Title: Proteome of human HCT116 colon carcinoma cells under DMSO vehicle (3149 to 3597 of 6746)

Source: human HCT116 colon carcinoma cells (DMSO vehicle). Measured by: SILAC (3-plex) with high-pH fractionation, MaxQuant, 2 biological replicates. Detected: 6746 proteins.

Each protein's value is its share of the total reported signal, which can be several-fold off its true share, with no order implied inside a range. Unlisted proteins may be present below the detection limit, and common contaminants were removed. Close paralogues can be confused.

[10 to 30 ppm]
Gene,Protein name
AAGAB,Alpha- and gamma-adaptin-binding protein p34
AARS2,"Alanine--tRNA ligase, mitochondrial"
ABLIM1,Actin-binding LIM protein 1
ACADS,"Short-chain specific acyl-CoA dehydrogenase, mitochondrial"
ACAP2,"Arf-GAP with coiled-coil, ANK repeat and PH domain-containing protein 2"
ACTR1B,Beta-centractin
ADA,Adenosine deaminase
ADPGK,ADP-dependent glucokinase
AGPAT5,1-acyl-sn-glycerol-3-phosphate acyltransferase epsilon
AGTRAP,Type-1 angiotensin II receptor-associated protein
ALDH16A1,Aldehyde dehydrogenase family 16 member A1
ALDH4A1,"Delta-1-pyrroline-5-carboxylate dehydrogenase, mitochondrial"
ANAPC2,Anaphase-promoting complex subunit 2
ANKMY2,Ankyrin repeat and MYND domain-containing protein 2
ANKS1A,Ankyrin repeat and SAM domain-containing protein 1A
AP1G2,AP-1 complex subunit gamma-like 2
AP1S1,AP-1 complex subunit sigma-1A
AP3M2,AP-3 complex subunit mu-2
APP,Amyloid beta A4 protein
APPL1,DCC-interacting protein 13-alpha
ARFGEF2,Brefeldin A-inhibited guanine nucleotide-exchange protein 2
ARHGAP8,Rho GTPase-activating protein 8
ARIH2,E3 ubiquitin-protein ligase ARIH2
ARL6IP4,ADP-ribosylation factor-like protein 6-interacting protein 4
ARMC1,Armadillo repeat-containing protein 1
ASCC1,Activating signal cointegrator 1 complex subunit 1
ASRGL1,Isoaspartyl peptidase/L-asparaginase
ATG16L1,Autophagy-related protein 16-1
ATG5,Autophagy protein 5
ATP13A3,Polyamine-transporting ATPase 13A3
ATP2C1,Calcium-transporting ATPase type 2C member 1
ATP5IF1,"ATPase inhibitor, mitochondrial"
ATRIP,ATR-interacting protein
BAG5,BAG family molecular chaperone regulator 5
BCAR1,Breast cancer anti-estrogen resistance protein 1
BIN3,Bridging integrator 3
BRCC3,Lys-63-specific deubiquitinase BRCC36
BROX,BRO1 domain-containing protein BROX
C11orf54,Ester hydrolase C11orf54
C1orf122,Uncharacterized protein C1orf122
C8orf33,UPF0488 protein C8orf33
C8orf82,UPF0598 protein C8orf82
CACTIN,Splicing factor Cactin
CALCOCO2,Calcium-binding and coiled-coil domain-containing protein 2
CASK,Peripheral plasma membrane protein CASK
CAV2,Caveolin
CCDC22,Coiled-coil domain-containing protein 22
CCDC51,Mitochondrial potassium channel
CD151,Tetraspanin
CDC23,Cell division cycle protein 23 homolog
CDC42BPA,Serine/threonine-protein kinase MRCK alpha
CDK5,Cyclin-dependent kinase 5
CDK5RAP1,Mitochondrial tRNA methylthiotransferase CDK5RAP1
CDKN2AIPNL,CDKN2AIP N-terminal-like protein
CEP131,Centrosomal protein of 131 kDa
CEP43,Centrosomal protein 43
CERT1,Ceramide transfer protein
CGN,Cingulin
CHAC2,Glutathione-specific gamma-glutamylcyclotransferase 2
CHD2,Chromodomain-helicase-DNA-binding protein 2
CHMP2B,Charged multivesicular body protein 2b
CHMP7,Charged multivesicular body protein 7
CHURC1-FNTB,Protein farnesyltransferase subunit beta
CKAP2,Cytoskeleton-associated protein 2
CLASP2,CLIP-associating protein 2
CMTR1,Cap-specific mRNA (nucleoside-2'-O-)-methyltransferase 1
CNOT10,CCR4-NOT transcription complex subunit 10
CNOT11,CCR4-NOT transcription complex subunit 11
CNOT7,CCR4-NOT transcription complex subunit 7
CNOT9,CCR4-NOT transcription complex subunit 9
COA7,Cytochrome c oxidase assembly factor 7
COG2,Conserved oligomeric Golgi complex subunit 2
COG3,Conserved oligomeric Golgi complex subunit 3
COMMD3,COMM domain-containing protein 3
COMMD9,COMM domain-containing protein 9
COQ9,"Ubiquinone biosynthesis protein COQ9, mitochondrial"
COX20,"Cytochrome c oxidase assembly protein COX20, mitochondrial"
COX7A2L,"Cytochrome c oxidase subunit 7A2-like, mitochondrial"
CTNNA2,Catenin alpha-2
CTSA,Lysosomal protective protein
CTSC,Dipeptidyl peptidase 1
CUX1,Homeobox protein cut-like 1
CYBA,Cytochrome b-245 light chain
DAB2IP,
DCTD,Deoxycytidylate deaminase
DCTN6,Dynactin subunit 6
DDA1,DET1- and DDB1-associated protein 1
DDHD1,Phospholipase DDHD1
DGLUCY,"D-glutamate cyclase, mitochondrial"
DHX40,Probable ATP-dependent RNA helicase DHX40
DIAPH2,"Diaphanous homolog 2 (Drosophila), isoform CRA"
DNAJA4,DnaJ homolog subfamily A member 4
DNAJC1,DnaJ homolog subfamily C member 1
DNAJC17,DnaJ homolog subfamily C member 17
DNAJC19,Mitochondrial import inner membrane translocase subunit TIM14
DNPH1,5-hydroxymethyl-dUMP N-hydrolase
DOCK5,Dedicator of cytokinesis protein 5
DPH2,2-(3-amino-3-carboxypropyl)histidine synthase subunit 2
DPH5,Diphthine methyl ester synthase
DPY30,Protein dpy-30 homolog
DRC3,Dynein regulatory complex subunit 3
DSC2,Desmocollin-2
DSCC1,Sister chromatid cohesion protein DCC1
DUS2,tRNA-dihydrouridine(20) synthase [NAD(P)+]-like
DUS3L,tRNA-dihydrouridine(47) synthase [NAD(P)(+)]-like
DUSP11,RNA/RNP complex-1-interacting phosphatase
DYNLT1,
E9PSI1,Transmembrane 9 superfamily member
ECE1,Endothelin-converting enzyme 1
EDRF1,Erythroid differentiation-related factor 1
EFL1,Elongation factor-like GTPase 1
EGLN1,Egl nine homolog 1
EHHADH,Peroxisomal bifunctional enzyme
EHMT1,Histone-lysine N-methyltransferase EHMT1
EHMT2,Histone-lysine N-methyltransferase EHMT2
EIF4E2,Eukaryotic translation initiation factor 4E type 2
ELMOD2,ELMO domain-containing protein 2
ELOVL5,Very long chain fatty acid elongase 5
EMC8,ER membrane protein complex subunit 8
EML2,Echinoderm microtubule-associated protein-like 2
ENY2,Transcription and mRNA export factor ENY2
ERCC2,General transcription and DNA repair factor IIH helicase subunit XPD
ERI3,ERI1 exoribonuclease 3
ERMP1,Endoplasmic reticulum metallopeptidase 1
ERVK3-1,Protein ERVK3-1
ETNK1,Ethanolamine kinase 1
EXOC1,Exocyst complex component 1
EXOC4,Exocyst complex component 4
EXOC8,Exocyst complex component 8
EXOSC5,Exosome complex component RRP46
EZH2,Histone-lysine N-methyltransferase EZH2
FAM169A,Soluble lamin-associated protein of 75 kDa
FBXL6,F-box/LRR-repeat protein 6
FBXO6,F-box only protein 6
FHL2,
FHL2,Four and a half LIM domains protein 2
FLOT1,Flotillin-1
FNDC3A,Fibronectin type-III domain-containing protein 3A
FOSL1,Fos-related antigen 1
FPGS,"Folylpolyglutamate synthase, mitochondrial"
FXN,"Frataxin, mitochondrial"
FYCO1,FYVE and coiled-coil domain-containing protein 1
GALM,Galactose mutarotase
GALNT1,Polypeptide N-acetylgalactosaminyltransferase 1
GALNT7,N-acetylgalactosaminyltransferase 7
GAN,Gigaxonin
GET4,Golgi to ER traffic protein 4 homolog
GGA1,ADP-ribosylation factor-binding protein GGA1
GLA,Alpha-galactosidase A
GLE1,mRNA export factor GLE1
GLIPR2,Golgi-associated plant pathogenesis-related protein 1
GNE,Bifunctional UDP-N-acetylglucosamine 2-epimerase/N-acetylmannosamine kinase
GNG12,Guanine nucleotide-binding protein G(I)/G(S)/G(O) subunit gamma-12
GNPDA2,Glucosamine-6-phosphate deaminase 2
GOLGA4,Golgin subfamily A member 4
GOLPH3,Golgi phosphoprotein 3
GOLT1B,"Golgi transport 1 homolog B (S. cerevisiae), isoform CRA"
GPT2,Alanine aminotransferase 2
GRAMD1C,Protein Aster-C
GRK2,Beta-adrenergic receptor kinase 1
GTF2A1,Transcription initiation factor IIA subunit 1
GTF2H2C,General transcription factor IIH subunit 2-like protein
GUK1,Guanylate kinase
GULP1,PTB domain-containing engulfment adapter protein 1
HAUS6,HAUS augmin-like complex subunit 6
HELZ,Probable helicase with zinc finger domain
HERC4,Probable E3 ubiquitin-protein ligase HERC4
HEXA,Beta-hexosaminidase
HIKESHI,Protein Hikeshi
HMGCL,"Hydroxymethylglutaryl-CoA lyase, mitochondrial"
HSD17B7,3-keto-steroid reductase/17-beta-hydroxysteroid dehydrogenase 7
HSDL1,Inactive hydroxysteroid dehydrogenase-like protein 1
IKBKG,NF-kappa-B essential modulator
INCENP,Inner centromere protein
INPP4A,Inositol polyphosphate-4-phosphatase type I A
INTS10,Integrator complex subunit 10
INTS12,Integrator complex subunit 12
INTS13,Integrator complex subunit 13
INTS2,Integrator complex subunit 2
IRF2BP1,Interferon regulatory factor 2-binding protein 1
IRF3,Interferon regulatory factor 3
IRGQ,Immunity-related GTPase family Q protein
ITGA5,Integrin alpha-5
JMJD1C,Probable JmjC domain-containing histone demethylation protein 2C
KIAA0100,KIAA0100 protein
KIF1B,Kinesin-like protein KIF1B
KITLG,Kit ligand
KNOP1,Lysine-rich nucleolar protein 1
KNSTRN,"Chromosome 15 open reading frame 23, isoform CRA"
KYAT3,Kynurenine--oxoglutarate transaminase 3
LAMC1,Laminin subunit gamma-1
LAMTOR2,Ragulator complex protein LAMTOR2
LAMTOR3,Ragulator complex protein LAMTOR3
LEMD2,LEM domain-containing protein 2
LLGL1,Lethal(2) giant larvae protein homolog 1
LPP,Lipoma-preferred partner
LRSAM1,E3 ubiquitin-protein ligase LRSAM1
LSM12,Protein LSM12
LSM5,U6 snRNA-associated Sm-like protein LSm5
LZTFL1,Leucine zipper transcription factor-like protein 1
MALT1,Mucosa-associated lymphoid tissue lymphoma translocation protein 1
MAN2A1,Alpha-mannosidase 2
MAP1LC3B,"Microtubule-associated protein 1 light chain 3 beta, isoform CRA"
MAP2K7,Dual specificity mitogen-activated protein kinase kinase 7
MAPK13,Mitogen-activated protein kinase 13
MAPRE2,Microtubule-associated protein RP/EB family member 2
MARS2,"Methionine--tRNA ligase, mitochondrial"
MAX,Protein max
MBD2,Methyl-CpG-binding domain protein 2
MCAM,Cell surface glycoprotein MUC18
MCCC2,"Methylcrotonoyl-CoA carboxylase beta chain, mitochondrial"
MED14,Mediator of RNA polymerase II transcription subunit 14
MED16,Mediator of RNA polymerase II transcription subunit 16
MED17,Mediator of RNA polymerase II transcription subunit 17
MED20,Mediator of RNA polymerase II transcription subunit 20
MED4,Mediator of RNA polymerase II transcription subunit 4
METTL1,tRNA (guanine-N(7)-)-methyltransferase
METTL14,N(6)-adenosine-methyltransferase non-catalytic subunit METTL14
METTL15,12S rRNA N(4)-cytidine methyltransferase METTL15
METTL5,rRNA N(6)-adenosine-methyltransferase METTL5
MGST3,"Glutathione S-transferase 3, mitochondrial"
MID1,E3 ubiquitin-protein ligase Midline-1
MKLN1,Muskelin
MMTAG2,Multiple myeloma tumor-associated protein 2
MORF4L2,Mortality factor 4-like protein 2
MPHOSPH8,M-phase phosphoprotein 8
MPZL1,Myelin protein zero-like protein 1
MRI1,Methylthioribose-1-phosphate isomerase
MRPL30,Large ribosomal subunit protein uL30m
MRPL42,"39S ribosomal protein L42, mitochondrial"
MRPL53,Large ribosomal subunit protein mL53
MRPL55,Large ribosomal subunit protein mL55
MRPL57,Large ribosomal subunit protein mL63
MRPS21,Small ribosomal subunit protein bS21m
MRPS24,Small ribosomal subunit protein uS3m
MRPS33,"28S ribosomal protein S33, mitochondrial"
MRTFB,Myocardin-related transcription factor B
MSTO1,Protein misato homolog 1
NAA20,"N-acetyltransferase 5 (ARD1 homolog, S. cerevisiae), isoform CRA"
NAA30,N-alpha-acetyltransferase 30
NBAS,NBAS subunit of NRZ tethering complex
NCAPD3,Condensin-2 complex subunit D3
NCAPG2,Condensin-2 complex subunit G2
NCDN,Neurochondrin
NCK1,SH2/SH3 adapter protein NCK1
NCOR2,Nuclear receptor corepressor 2
NCSTN,Nicastrin
NDUFAF1,"Complex I intermediate-associated protein 30, mitochondrial"
NDUFB1,NADH dehydrogenase [ubiquinone] 1 beta subcomplex subunit 1
NDUFB5,"NADH dehydrogenase [ubiquinone] 1 beta subcomplex subunit 5, mitochondrial"
NDUFC2,NADH dehydrogenase [ubiquinone] 1 subunit C2
NDUFS4,"NADH dehydrogenase [ubiquinone] iron-sulfur protein 4, mitochondrial"
NDUFS8,"NADH dehydrogenase [ubiquinone] iron-sulfur protein 8, mitochondrial"
NECAP2,Adaptin ear-binding coat-associated protein 2
NECTIN2,Nectin-2
NEDD4L,E3 ubiquitin-protein ligase NEDD4-like
NFIC,Nuclear factor 1 C-type
NFU1,"NFU1 iron-sulfur cluster scaffold homolog, mitochondrial"
NIPBL,Nipped-B-like protein
NOTCH2,Neurogenic locus notch homolog protein 2
NPTN,Neuroplastin
NQO2,Ribosyldihydronicotinamide dehydrogenase [quinone]
NT5C3A,5-nucleotidase
NT5DC2,5'-nucleotidase domain-containing protein 2
NT5DC3,5'-nucleotidase domain-containing protein 3
NUDT15,Nucleotide triphosphate diphosphatase NUDT15
NUDT16L1,Tudor-interacting repair regulator protein
NUDT9,"ADP-ribose pyrophosphatase, mitochondrial"
OXA1L,
OXSM,"3-oxoacyl-[acyl-carrier-protein] synthase, mitochondrial"
P3H1,Prolyl 3-hydroxylase 1
PAIP2,Polyadenylate-binding protein-interacting protein 2
PAPSS2,Bifunctional 3'-phosphoadenosine 5'-phosphosulfate synthase 2
PARP2,Poly [ADP-ribose] polymerase
PEF1,Peflin
PHAX,Phosphorylated adapter RNA export protein
PHC3,Polyhomeotic-like protein 3
PHF2,Lysine-specific demethylase PHF2
PHRF1,PHD and RING finger domain-containing protein 1
PIGK,GPI-anchor transamidase
PIGT,GPI-anchor transamidase component PIGT
PLA2G4A,Cytosolic phospholipase A2
PLCG1,"1-phosphatidylinositol 4,5-bisphosphate phosphodiesterase gamma-1"
PLD3,5'-3' exonuclease PLD3
PLEK2,Pleckstrin-2
PML,Protein PML
PODXL,Podocalyxin
POLA2,DNA polymerase alpha subunit B
POLB,DNA polymerase beta
POLR2I,DNA-directed RNA polymerase II subunit RPB9
POLR2J,DNA-directed RNA polymerase II subunit RPB11-a
PON2,"Paraoxonase 2, isoform CRA"
POU2F1,"POU domain, class 2, transcription factor 1"
PPIL2,RING-type E3 ubiquitin-protein ligase PPIL2
PPP1R18,Phostensin
PREPL,Prolyl endopeptidase-like
PRKCI,Protein kinase C iota type
PRKD2,Serine/threonine-protein kinase D2
PRMT3,Protein arginine N-methyltransferase 3
PROCR,Endothelial protein C receptor
PRPF38A,Pre-mRNA-splicing factor 38A
PRPF39,Pre-mRNA-processing factor 39
PSME3IP1,PSME3-interacting protein
PSMG3,Proteasome assembly chaperone 3
PTDSS1,Phosphatidylserine synthase 1
PTP4A2,Protein tyrosine phosphatase type IVA 2
PTPMT1,Phosphatidylglycerophosphatase and protein-tyrosine phosphatase 1
PTPN12,Tyrosine-protein phosphatase non-receptor type 12
PTPRF,Receptor-type tyrosine-protein phosphatase F
PTPRG,Receptor-type tyrosine-protein phosphatase gamma
QTRT1,Queuine tRNA-ribosyltransferase catalytic subunit 1
RAB23,Ras-related protein Rab-23
RAB9A,Ras-related protein Rab-9A
RABGAP1,Rab GTPase-activating protein 1
RABGGTA,Geranylgeranyl transferase type-2 subunit alpha
RAC2,Ras-related C3 botulinum toxin substrate 2
RAD18,E3 ubiquitin-protein ligase RAD18
RAF1,RAF proto-oncogene serine/threonine-protein kinase
RBM6,RNA-binding protein 6
RBP7,Retinoid-binding protein 7
RCC1L,RCC1-like G exchanging factor-like protein
REEP4,Receptor expression-enhancing protein 4
REEP6,Receptor expression-enhancing protein 6
RELCH,RAB11-binding protein RELCH
REXO4,RNA exonuclease 4
RIC8A,Chaperone Ric-8A
RINT1,RAD50-interacting protein 1
RLIG1,RNA ligase 1
RNF214,RING finger protein 214
RPE,Ribulose-phosphate 3-epimerase
RPS6KA4,Ribosomal protein S6 kinase alpha-4
RPS6KB1,Ribosomal protein S6 kinase beta-1
RRP8,Ribosomal RNA-processing protein 8
RSRC2,Arginine/serine-rich coiled-coil protein 2
SBF1,Myotubularin-related protein 5
SCAF4,SR-related and CTD-associated factor 4
SCO2,"Protein SCO2 homolog, mitochondrial"
SCPEP1,Retinoid-inducible serine carboxypeptidase
SDSL,Serine dehydratase-like
SEC24D,Protein transport protein Sec24D
SEC62,Translocation protein SEC62
SENP3,Sentrin-specific protease 3
SH3GLB1,Endophilin-B1
SHOC2,Leucine-rich repeat protein SHOC-2
SIGMAR1,Sigma non-opioid intracellular receptor 1
SIRT1,NAD-dependent protein deacetylase sirtuin-1
SLAIN2,SLAIN motif-containing protein 2
SLBP,Histone RNA hairpin-binding protein
SLC25A32,Solute carrier family 25 member 32
SLC25A4,ADP/ATP translocase 1
SLC30A7,Zinc transporter 7
SLC35B2,Adenosine 3'-phospho 5'-phosphosulfate transporter 1
SLC38A1,Sodium-coupled neutral amino acid symporter 1
SLC39A7,Zinc transporter SLC39A7
SLC44A2,Choline transporter-like protein 2
SLC4A7,Sodium bicarbonate cotransporter 3
SLC7A1,High affinity cationic amino acid transporter 1
SLMAP,Sarcolemmal membrane-associated protein
SMG1,Serine/threonine-protein kinase SMG1
SMPDL3B,Acid sphingomyelinase-like phosphodiesterase 3b
SP100,Nuclear autoantigen Sp-100
SP3,Transcription factor Sp3
SPECC1L,Cytospin-A
SPINT2,Kunitz-type protease inhibitor 2
SPTY2D1,Protein SPT2 homolog
SRA1,Steroid receptor RNA activator 1
SRC,Proto-oncogene tyrosine-protein kinase Src
SRXN1,Sulfiredoxin-1
STAMBP,STAM-binding protein
STIM2,Stromal interaction molecule 2
STRBP,Spermatid perinuclear RNA-binding protein
STX10,Syntaxin-10
STX18,Syntaxin-18
SULT1A4,Sulfotransferase 1A4
SUN2,SUN domain-containing protein 2
SZRD1,SUZ RNA-binding domain-containing
TAB1,TGF-beta-activated kinase 1 and MAP3K7-binding protein 1
TACC1,Transforming acidic coiled-coil-containing protein 1
TAF6,Transcription initiation factor TFIID subunit 6
TAF9,Transcription initiation factor TFIID subunit 9
TAOK1,Serine/threonine-protein kinase TAO1
TAP1,Antigen peptide transporter 1
TASOR,Protein TASOR
TAX1BP3,Tax1-binding protein 3
TBCC,Tubulin-specific chaperone C
TEAD1,Transcriptional enhancer factor TEF-1
TET2,Methylcytosine dioxygenase TET2
THYN1,Thymocyte nuclear protein 1
TIA1,Nucleolysin TIA-1 isoform p40
TICRR,Treslin
TLK2,Serine/threonine-protein kinase tousled-like 2
TMED5,Transmembrane emp24 domain-containing protein 5
TMEM109,Voltage-gated monoatomic cation channel TMEM109
TMEM201,Transmembrane protein 201
TMEM41B,Transmembrane protein 41B
TMEM87A,Transmembrane protein 87A
TNFRSF10A,Tumor necrosis factor receptor superfamily member 10A
TOE1,Target of EGR1 protein 1
TOLLIP,Toll-interacting protein
TOM1L1,TOM1-like protein 1
TOX4,TOX high mobility group box family member 4
TRAPPC4,Trafficking protein particle complex subunit 4
TRIM47,E3 ubiquitin-protein ligase TRIM47
TRIM59-IFT80,Tripartite motif-containing protein 59
TRIP4,Activating signal cointegrator 1
TRMT2A,tRNA (uracil-5-)-methyltransferase homolog A
TRMT6,tRNA (adenine(58)-N(1))-methyltransferase non-catalytic subunit TRM6
TSEN34,tRNA-splicing endonuclease subunit Sen34
TST,Thiosulfate sulfurtransferase
TSTD1,Thiosulfate:glutathione sulfurtransferase
TTF2,Transcription termination factor 2
TXNL4A,Thioredoxin-like protein 4A
UBE2E1,Ubiquitin-conjugating enzyme E2 E1
UBE2E2,Ubiquitin-conjugating enzyme E2 E2
UBE2Q1,Ubiquitin-conjugating enzyme E2 Q1
UBL5,Ubiquitin-like protein 5
UBR1,E3 ubiquitin-protein ligase UBR1
UBR7,Putative E3 ubiquitin-protein ligase UBR7
UFC1,Ubiquitin-fold modifier-conjugating enzyme 1
UHRF2,E3 ubiquitin-protein ligase UHRF2
UNG,Uracil-DNA glycosylase
UPF3B,Regulator of nonsense transcripts 3B
UTP23,rRNA-processing protein UTP23 homolog
VAC14,Protein VAC14 homolog
VAMP7,Vesicle-associated membrane protein 7
VPS11,"Vacuolar protein sorting 11 (Yeast), isoform CRA"
VPS16,Vacuolar protein sorting-associated protein 16 homolog
VPS26B,Vacuolar protein sorting-associated protein 26B
VPS33B,Vacuolar protein sorting-associated protein 33B
WASF2,Actin-binding protein WASF2
WASHC4,WASH complex subunit 4
WDR11,WD repeat-containing protein 11
WDR26,WD repeat-containing protein 26
WDR45B,WD repeat domain phosphoinositide-interacting protein 3
WDR89,WD repeat-containing protein 89
WIZ,Protein Wiz
WLS,Protein wntless homolog
XPO6,Exportin-6
YIPF3,Protein YIPF3
YTHDC2,3'-5' RNA helicase YTHDC2
YTHDF1,YTH domain-containing family protein 1
ZCCHC4,rRNA N(6)-adenosine-methyltransferase ZCCHC4
ZFAND5,AN1-type zinc finger protein 5
ZMYM4,Zinc finger MYM-type protein 4
ZNF24,Zinc finger protein 24
ZNF280C,Zinc finger protein 280C
ZNF512,Zinc finger protein 512
ZNF598,E3 ubiquitin-protein ligase ZNF598
ZNF787,Zinc finger protein 787